# Bordetella pertussis Chaperone protein FimB/FhaD (fimB)

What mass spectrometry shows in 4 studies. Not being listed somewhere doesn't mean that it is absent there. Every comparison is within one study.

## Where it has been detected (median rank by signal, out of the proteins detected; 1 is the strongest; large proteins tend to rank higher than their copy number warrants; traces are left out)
cultured cells [rank 280 of 1500 (4 studies, 180 to 1100)]

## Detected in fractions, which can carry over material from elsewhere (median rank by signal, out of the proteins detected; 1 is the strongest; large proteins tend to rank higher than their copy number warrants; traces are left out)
cultured cells, culture medium [rank 100 of 710 (1 study)]

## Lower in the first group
JN1 rplN 5'-UTR mutant vs wild type, in TCA-precipitated culture supernatant of Bordetella pertussis Tohama I grown in Stainer-Scholte medium: 1.5x (n=3)
50 mM MgSO4 modulating conditions vs non-modulating conditions, in wild type, in Bordetella pertussis Tohama I cells grown in Stainer-Scholte medium: 7x (n=5)